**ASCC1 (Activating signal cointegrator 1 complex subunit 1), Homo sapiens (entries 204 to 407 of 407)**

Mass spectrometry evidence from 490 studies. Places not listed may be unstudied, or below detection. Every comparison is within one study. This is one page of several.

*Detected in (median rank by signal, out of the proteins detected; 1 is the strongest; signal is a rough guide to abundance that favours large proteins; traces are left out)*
- HaCaT cells (Homo sapiens with Human alphaherpesvirus 1) [no. 3500 of 5800 (1 study)]
- pluripotent stem cells [no. 3400 of 5600 (1 study)]
- LM3 cells [no. 3300 of 5300 (1 study)]
- LNCaP cells [no. 4000 of 7700 (2 studies, 3800 to 4300)]
- OCI-AML2 cells [no. 3600 of 6100 (1 study)]
- Calu-3 cells (Homo sapiens with Severe acute respiratory syndrome coronavirus 2) [no. 4000 of 7400 (4 studies, 2600 to 4400)]
- cerebral organoids [no. 4100 of 7700 (2 studies, 3500 to 4600)]
- embryoid bodies [no. 4000 of 7200 (1 study)]
- testis [no. 3500 of 5700 (1 study)]
- H9 embryonic stem cells [no. 3200 of 4600 (1 study)]
- A375 cells [no. 3700 of 6200 (7 studies, 2400 to 4100)]
- OVCAR-8 cells [no. 3800 of 6600 (1 study)]
- anterior lens capsule [no. 3500 of 5500 (1 study)]
- white matter [no. 3900 of 6900 (1 study)]
- CD34+ hematopoietic stem/progenitor cells [no. 3900 of 7000 (1 study)]
- NB1 cells [no. 4300 of 8300 (2 studies)]
- synovial membrane [no. 3900 of 7000 (1 study)]
- MDA-MB-468 cells [no. 3900 of 6700 (3 studies, 2900 to 4100)]
- SK-N-BE(2) cells (Homo sapiens with Human alphaherpesvirus 3) [no. 3500 of 5600 (1 study)]
- EOL-1 cells [no. 3600 of 5900 (1 study)]
- cancer-associated fibroblasts [no. 3900 of 6700 (2 studies, 3800 to 4000)]
- MM.1S cells [no. 3900 of 6800 (3 studies, 2600 to 3900)]
- 22Rv1 cells [no. 3500 of 5500 (2 studies)]
- T47D cells [no. 3500 of 5300 (4 studies, 2400 to 3800)]
- HT-29 cells [no. 4300 of 8300 (4 studies, 580 to 4700)]
- skin [no. 3300 of 4700 (1 study)]
- SW1990 cells [no. 4000 of 7000 (1 study)]
- cholangiocytes [no. 4100 of 7500 (1 study)]
- MEG-01 cells [no. 4100 of 7300 (2 studies, 4000 to 4200)]
- GSC456 glioblastoma stem cells [no. 4000 of 7000 (1 study)]
- UT-7 cells [no. 3700 of 5900 (1 study)]
- H460 cells [no. 3900 of 6500 (1 study)]
- MDA-MB-231 cells [no. 3900 of 6600 (9 studies, middle half 3400 to 4200)]
- tumor pericytes [no. 3600 of 5600 (1 study)]
- endothelial colony forming cells [no. 4400 of 8300 (1 study)]
- HPNE cells [no. 3400 of 4900 (1 study)]
- iPSC-derived endothelial cells [no. 4000 of 6700 (1 study)]
- TT cells [no. 4400 of 8100 (1 study)]
- VCaP cells [no. 3900 of 6300 (2 studies, 3500 to 4200)]
- MIA PaCa-2 cells [no. 4100 of 6800 (3 studies, 3500 to 4600)]
- SIG-M5 cells [no. 3700 of 5800 (1 study)]
- LX-2 cells [no. 4200 of 7300 (2 studies, 4100 to 4300)]
- PSN1 cells [no. 4600 of 8900 (1 study)]
- granulosa cells [no. 3700 of 5700 (1 study)]
- D283 Med cells [no. 4800 of 9600 (1 study)]
- iPSC-derived microglia [no. 4100 of 6700 (2 studies, 3900 to 4200)]
- OCI-AML5 cells [no. 3800 of 5900 (1 study)]
- iPSC-derived neurons [no. 4100 of 6900 (5 studies, 1200 to 4700)]
- HMy2.C1R cells [no. 4400 of 7700 (1 study)]
- blood outgrowth endothelial cells [no. 4500 of 8300 (1 study)]
- aortic endothelial cells [no. 4600 of 8600 (1 study)]
- SW1463 cells [no. 4600 of 8600 (1 study)]
- MOLM-13 cells [no. 4300 of 7600 (2 studies, 3900 to 4800)]
- PL-21 cells [no. 3800 of 5700 (1 study)]
- MDA-MB-231-LM2 cells [no. 3700 of 5600 (1 study)]
- brain endothelial cells [no. 4600 of 8500 (1 study)]
- jejunal enterocytes [no. 3900 of 6200 (1 study)]
- Huh7 cells [no. 4300 of 7500 (8 studies, middle half 4200 to 4900)]
- PC-3 cells [no. 4400 of 7600 (3 studies, 4200 to 4500)]
- U-87 MG cells [no. 4300 of 7400 (3 studies, 1700 to 4700)]
- Calu-3 cells [no. 4400 of 7400 (2 studies, 4300 to 4400)]
- SKM-1 cells [no. 3900 of 6000 (1 study)]
- pancreas [no. 4100 of 6400 (2 studies, 3800 to 4400)]
- Mono-Mac-6 cells [no. 3900 of 6000 (1 study)]
- HUVEC-CS cells [no. 3900 of 5900 (1 study)]
- liver endothelial cells [no. 4700 of 8400 (1 study)]
- SU.86.86 cells [no. 4500 of 7900 (1 study)]
- iPSC-derived cardiac cells [no. 4200 of 6800 (1 study)]
- RS4;11 cells [no. 3900 of 5800 (1 study)]
- NCI-H929 cells [no. 4700 of 8500 (1 study)]
- H1299 cells [no. 4400 of 7500 (2 studies, 3900 to 4900)]
- Kasumi-1 cells [no. 3900 of 5900 (1 study)]
- EBC-1 cells [no. 4300 of 7100 (1 study)]
- ME-1 cells [no. 3900 of 5800 (1 study)]
- KM12C cells [no. 4300 of 6800 (1 study)]
- bone marrow mesenchymal stromal cells [no. 4000 of 5800 (1 study)]
- synovial fibroblasts [no. 4000 of 6000 (1 study)]
- peripheral blood leukemia cells [no. 3800 of 5500 (1 study)]
- PLB-985 cells [no. 4000 of 5900 (1 study)]
- U1 cells (Homo sapiens with Human immunodeficiency virus 1) [no. 4200 of 6400 (1 study)]
- lung endothelial cells [no. 4800 of 8500 (1 study)]
- HEL92.1.7 cells [no. 4000 of 5800 (1 study)]
- LPS141 cells [no. 4300 of 6600 (1 study)]
- KM12SM cells [no. 4300 of 6700 (1 study)]
- OCI-AML3 cells [no. 4100 of 6000 (1 study)]
- colon cancer cells [no. 4100 of 6100 (1 study)]
- patient-derived tumoroids [no. 4300 of 6600 (1 study)]
- enteroids [no. 4200 of 6300 (1 study)]
- KYSE-270 cells [no. 4800 of 8300 (1 study)]
- cancer cell lines [no. 4300 of 6600 (1 study)]
- CD8+ CAR-T cells [no. 4200 of 6400 (1 study)]
- vertebra [no. 4000 of 5700 (1 study)]
- double-positive cells [no. 4000 of 5800 (1 study)]
- SET-2 cells [no. 4100 of 5900 (1 study)]
- kidney endothelial cells [no. 4900 of 8500 (1 study)]
- HFFF-TERT fibroblasts (Homo sapiens with Human betaherpesvirus 5) [no. 4500 of 7000 (2 studies, 3700 to 5300)]
- telencephalic organoids [no. 4100 of 5900 (1 study)]
- MM6 cells [no. 4100 of 5900 (1 study)]
- JJN-3 cells [no. 5000 of 8400 (1 study)]
- DLD-1 cells [no. 4800 of 7800 (4 studies, 2600 to 6000)]
- GAMG cells [no. 4700 of 7400 (1 study)]
- LP-1 cells [no. 5000 of 8100 (1 study)]
- TEX cells [no. 4600 of 6800 (1 study)]
- K029A cells [no. 4500 of 6600 (1 study)]
- iPSC-derived macrophages [no. 5300 of 9100 (1 study)]
- exocrine pancreas [no. 4600 of 6700 (1 study)]
- gastric cancer cell lines [no. 4900 of 7500 (1 study)]
- colorectal tumor [no. 5600 of 10000 (1 study)]
- fibroblasts (Homo sapiens with human cytomegalovirus) [no. 4600 of 6600 (1 study)]
- WM239A cells [no. 4800 of 7200 (1 study)]
- colon organoids [no. 4900 of 7500 (1 study)]
- SW620 cells [no. 4700 of 6800 (3 studies, 3600 to 5000)]
- SNU-C5 cells [no. 5100 of 8000 (1 study)]
- iPSC-derived retinal pigment epithelium [no. 5000 of 7600 (1 study)]
- LS1034 cells [no. 5100 of 7900 (1 study)]
- iPSC-derived cardiomyocytes [no. 5400 of 8800 (2 studies, 4200 to 6600)]
- MCF7 and T47D cells [no. 5000 of 7400 (1 study)]
- SW480 cells [no. 5300 of 8200 (4 studies, 4700 to 5700)]
- OPM-2 cells [no. 5300 of 8100 (1 study)]
- SNU-C5 cells (Homo sapiens with Escherichia coli) [no. 5600 of 9100 (1 study)]
- HMC3 cells [no. 5300 of 8200 (1 study)]
- Ewing sarcoma cells [no. 5000 of 7300 (1 study)]
- NALM-6 cells [no. 5300 of 8100 (1 study)]
- COR-L24 cells [no. 5400 of 8500 (1 study)]
- articular chondrocytes [no. 5000 of 7200 (1 study)]
- T-ALL cells [no. 5100 of 7500 (1 study)]
- head and neck squamous cell carcinoma tumor [no. 6100 of 9200 (1 study)]

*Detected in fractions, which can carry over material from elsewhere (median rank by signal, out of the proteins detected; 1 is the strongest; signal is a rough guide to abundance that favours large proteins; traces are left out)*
- HEK293 cells, polysome fractions 11-20 [no. 180 of 2300 (1 study)]
- HEK293 cells, polysome fractions 9-10 [no. 350 of 2900 (1 study)]
- HEK293F cells, sucrose cushion pellet [no. 420 of 2000 (1 study)]
- fibroblasts, organelles (Homo sapiens with Murine respirovirus) [no. 1800 of 6700 (1 study)]
- fibroblasts, organelles [no. 1800 of 6700 (1 study)]
- IMR-90 cells, soluble fraction [no. 2000 of 7100 (1 study)]

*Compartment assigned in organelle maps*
- nucleus [U2OS cells, CFBE41o- cells]

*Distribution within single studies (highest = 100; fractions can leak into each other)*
- HCC2157 cells 100, MDA-MB-468 cells 56, MDA-MB-453 cells 52, BT-549 cells 45, down to MDA-MB-231 cells 37
- hepatic stellate cells 100, hepatocytes 59, liver sinusoidal endothelial cells 49, Kupffer cells 18
- NCI-H2030 cells 100, Jurkat cells 63, MCF7 cells 54, A431 cells 53, down to SK-MEL-147 cells 34
- Huh-6 cells 100, SNU-182 cells 99, HLE cells 95, HLF cells 94, down to PH5CM-LTb1 cells 27
- fractions of HEK293T cells: microsomes 100, whole 89, REEP5-positive ER membrane vesicles 54

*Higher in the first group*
- human A673 Ewing sarcoma cells with doxycycline-inducible EWSR1-FLI1 shRNA; doxycycline-induced EWSR1-FLI1 knockdown vs untreated: 1.7x (n=3)
- primary B cells isolated from human peripheral blood and cultured; EBV infection (2 days) vs uninfected: 1.5x (n=3)
- primary B cells isolated from human peripheral blood and cultured; EBV infection (4 days) vs uninfected: 1.7x (n=3)
- primary B cells isolated from human peripheral blood and cultured; EBV infection (7 days) vs uninfected: 1.8x (n=3)
- primary B cells isolated from human peripheral blood and cultured; EBV infection (14 days) vs uninfected: 1.8x (n=3)
- primary B cells isolated from human peripheral blood and cultured; EBV infection (28 days) vs uninfected: 1.5x (n=3)
- frontal cortex tissue homogenates from human donors; cerebral amyloid angiopathy vs non-demented controls (Braak 0-3): 1.6x (n=5)
- human HEK293T cells; MG132 vs DMSO in cysteine-free medium: 1.5x (n=4)
- human iPSC-derived cardiomyocytes; day 60 vs day 5 of maturation, cTnC D65A mutant: 3.4x (n=3)
- human induced pluripotent stem cells differentiated into keratinocytes in culture; passage 0 vs day 17 of differentiation: 1.7x (n=5)
- formalin-fixed paraffin-embedded liver tissue from patients with hepatocellular carcinoma; lymphocyte-rich hepatocellular carcinoma vs adjacent normal tissue: 3.2x (n=13)
- human induced pluripotent stem cell-derived retinal pigment epithelium monolayers; 48 h after enzymatic dissociation vs undissociated monolayer: 1.6x (n=3)
- human SH-SY5Y neuroblastoma cells; FT671 vs DMSO, undifferentiated: 1.6x (n=3)

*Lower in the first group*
- human A549 cells; PR8 wild-type influenza A virus infection vs mock: 1.7x (n=6)
- primary human brain astrocytes cultured from healthy cortical tissue; HIV-1 and SARS-CoV-2 co-infection vs mock: 1.3x (n=3)
- 10-week cortical organoids differentiated from human induced pluripotent stem cells vs human induced pluripotent stem cells (UCLiOO017-A-1 line); cortical organoids (BrainPhys medium) vs undifferentiated iPSCs: 2x (n=3)
- cultured human cells; STM METTL3 inhibitor vs DMSO: 1.4x (n=4)
- human neocortex-derived neuroepithelial stem cell cultures; 90 days of differentiation vs undifferentiated stem cells: 1.7x (n=3)
- human HEK293 Flp-In T-REx cells; ATP5MG-tFT expression vs no fusion protein: quantified only in no fusion (n=4)
- human HEK293T cells; ATP5PD knockout vs wild type: 1.5x (n=3)
- human HFF-1 foreskin fibroblasts; HCMV infection (72 h) vs mock, in wild-type cells: 1.5x (n=4)
- human iPSC-derived cells carrying doxycycline-inducible NGN2, cultured feeder-free; day 14 of neuronal induction vs undifferentiated iPSCs: 1.7x (n=3)
- human KOLF2.1J iPSCs differentiated into neurons in culture; day 10 of neuronal differentiation vs undifferentiated iPSCs: 1.6x (n=5)
- human KOLF2.1J iPSCs differentiated into neurons in culture; day 21 of neuronal differentiation vs undifferentiated iPSCs: 1.8x (n=5)
- human NGN3-inducible iPSC-derived neurons (NGN3m line) differentiated in culture; day 5 vs day 3 of doxycycline-induced NGN3 differentiation: 1.7x (n=3)
- human Ff-I01 iPSCs differentiated into hepatocyte-like cells in 2D culture; day 4 of differentiation vs day 0 iPSCs: 1.3x (n=2)
- human Ff-I01 iPSCs differentiated into hepatocyte-like cells in 2D culture; day 7 of differentiation vs day 0 iPSCs: 1.7x (n=3)
- human Ff-I01 iPSCs differentiated into hepatocyte-like cells in 2D culture; day 9 of differentiation vs day 0 iPSCs: 1.5x (n=3)
- human Ff-I01 iPSCs differentiated into hepatocyte-like cells in 2D culture; day 11 of differentiation vs day 0 iPSCs: 1.4x (n=3)
- human Ff-I01 iPSCs differentiated into hepatocyte-like cells in 2D culture; day 13 of differentiation vs day 0 iPSCs: 1.4x (n=3)
- human K562 cells with SNORD98 gene inactivated; PMA vs untreated, in SNORD98-inactivated cells: 1.6x (n=4)
- human K562 cells with SNORD91A gene inactivated; PMA vs untreated, in SNORD91A-inactivated cells: 1.6x (n=4)
- human PaTu-8902 pancreatic cancer cells; 500 nM brequinar (7 days) vs DMSO: 1.3x (n=3)
- human SEM B-cell acute lymphoblastic leukemia cells carrying an auxin-inducible degron on CTCF; CTCF degradation by IAA (48 h) vs untreated: 1.3x (n=3)
- human SH-SY5Y neuroblastoma cells; differentiated vs undifferentiated, wild type: 1.6x (n=3)
- human SUM159 breast cancer cells; MZ1-resistant vs parental: 1.7x (n=4)
- human THP-1 cells; Semliki Forest virus infection vs mock: 1.6x (n=4)

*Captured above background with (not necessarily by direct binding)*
- co-immunoprecipitations from human A549-ACE2 cells; anti-SND1 pull-down vs IgG, SARS-CoV-2 infected cells: 2.6x (n=2)
- streptavidin bead pull-downs from lysates of differentiated human KM571 muscle cells; LNA phosphorothioate SSO pull-down vs beads alone: quantified only in LNA SSO (n=3)
- streptavidin bead pull-downs from lysates of differentiated human KM571 muscle cells; 2'MOE phosphorothioate SSO pull-down vs beads alone: quantified only in 2'MOE SSO (n=3)
- streptavidin bead pull-downs from lysates of differentiated human KM571 muscle cells; tcDNA phosphorothioate SSO pull-down vs beads alone: quantified only in tcDNA SSO (n=3)
- streptavidin bead pull-downs from lysates of differentiated human KM571 muscle cells; tcDNA TSB-C1 pull-down vs beads alone: quantified only in tcDNA TSB-C1 (n=3)
- streptavidin bead pull-downs from lysates of differentiated human KM571 muscle cells; tcDNA TSB-T3 pull-down vs beads alone: quantified only in tcDNA TSB-T3 (n=3)
- anti-GFP pull-downs from human HEK293 cells expressing ZCCHC4-GFP vs anti-GFP pull-downs from human HEK293 cells expressing GFP; ZCCHC4-GFP pull-down vs GFP alone: quantified only in ZCCHC4-GFP (n=6)
- streptavidin pull-downs of biotinylated proteins from human HEK293 Flp-In T-REx cells expressing FLAG-TurboID constructs; RNPS1 C-terminal deletion-TurboID vs NLS-TurboID control: quantified only in RNPS1 DelC (n=4)
- streptavidin pull-downs of biotinylated proteins from human HEK293 Flp-In T-REx cells expressing FLAG-TurboID constructs; RNPS1 RRM-TurboID vs NLS-TurboID control: quantified only in RNPS1 RRM (n=4)
- streptavidin pull-downs of biotinylated proteins from human HEK293 DPP9 knockout Flp-In T-REx cells; HA-miniTurboID-DPP9 S730A pull-down vs cells without bait, both with thapsigargin: 10x (n=2)
- pull-downs with recombinant AMP-Rlig1 from lysates of human HEK293 Rlig1-knockout cells vs pull-downs with beads alone from lysates of human HEK293 Rlig1-knockout cells; AMP-Rlig1 pull-down vs bead control, menadione-treated cells: 4.8x (n=3)
- streptavidin pull-downs of biotinylated proteins from human HEK293 Flp-In cells expressing TurboID-RNF10 vs streptavidin pull-downs of biotinylated proteins from human HEK293 Flp-In cells expressing TurboID-eGFP; TurboID-RNF10 (24 h) pull-down vs TurboID-eGFP (6 h induction) pull-down: 2.5x (n=3)
- streptavidin pull-downs from human HEK293T (Flp-In T-REx 293) cells with tetracycline-induced expression of the biotin ligase BirA*, grown with biotin; PSMA4-BirA* pull-down vs BirA* alone: 2.6x (n=4)
- streptavidin pull-downs from human HEK293T (Flp-In T-REx 293) cells with tetracycline-induced expression of the biotin ligase BirA*, grown with biotin; PSMC2-BirA* pull-down vs BirA* alone: 4.3x (n=4)
- anti-HA pull-downs from human HEK293T cells transiently expressing HA-tagged proteins; HA-PRRC2B long pull-down vs HA-mCherry control: quantified only in PRRC2B long (n=4)
- anti-HA pull-downs from human HEK293T cells transiently expressing HA-tagged proteins; HA-PRRC2B short pull-down vs HA-mCherry control: quantified only in PRRC2B short (n=4)
- streptavidin pull-downs of biotinylated proteins from human MRC-5/hTERT lung fibroblasts expressing TurboID fusions; IFNAR2-TurboID vs Lyn11-GFP-TurboID, no IFN-α2: quantified only in IFNAR2 0 min (n=3)
- streptavidin pull-downs of biotinylated proteins from human MRC-5/hTERT lung fibroblasts expressing TurboID fusions; IFNAR2-TurboID vs Lyn11-GFP-TurboID, both with IFN-α2 for 20 min: quantified only in IFNAR2 20 min (n=3)
- streptavidin pull-downs of biotinylated proteins from human MRC-5/hTERT lung fibroblasts expressing TurboID fusions; IFNAR2-TurboID vs Lyn11-GFP-TurboID, both with IFN-α2 for 60 min: quantified only in IFNAR2 60 min (n=3)
- streptavidin pull-downs of biotinylated proteins from human RKO cells expressing TurboID-TRIM52 vs streptavidin pull-downs of biotinylated proteins from human RKO cells expressing TurboID-EGFP; TurboID-TRIM52 pull-down vs TurboID-EGFP pull-down, both untreated: 3.2x (n=3)
- streptavidin pull-downs of biotinylated proteins from human U87-MG cells expressing doxycycline-induced MX2 constructs with TurboID; MX2-TurboID fusion vs TurboID released from MX2 (T2A control), no interferon: 3.2x (n=4)

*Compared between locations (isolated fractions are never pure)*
- Homo sapiens CD4+ T cells; nucleus vs cytosol, resting cells: 1.5x lower (n=3)
- Homo sapiens CD4+ T cells; membrane/organelle fraction vs cytosol, resting cells: 2x lower (n=3)
- Homo sapiens HEK293F cells; nuclear fraction vs cytoplasmic fraction: 1.8x lower (n=4)
- human HEK293T cells expressing cleavable epitope-tagged SEC61b; microsomes vs cell lysate: 1.5x higher (n=3)
- Homo sapiens; HT-29 cells vs iPSCs: 1.6x lower (n=3)

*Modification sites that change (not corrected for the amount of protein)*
- Y326 phosphotyrosine (Q8N9N2): human TMD8 lymphoma cells expressing BTK; pirtobrutinib vs DMSO in wild-type BTK cells: 1.7x lower (n=2)
- Y326 phosphotyrosine (Q8N9N2): human TMD8 lymphoma cells expressing BTK; pirtobrutinib vs DMSO in BTK L528W cells: 2.5x lower (n=3)